== si:dkey-82j4.2 (Si:dkey-82j4.2) in Danio rerio [E9QF30] ==

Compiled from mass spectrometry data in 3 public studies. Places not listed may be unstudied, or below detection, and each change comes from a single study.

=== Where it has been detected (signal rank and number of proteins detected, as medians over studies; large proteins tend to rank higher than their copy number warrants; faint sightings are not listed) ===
• embryo | no. 2900 of 7700 (1 study)
• larval trunk | no. 3500 of 5700 (1 study)
• larva | no. 4000 of 6000 (1 study)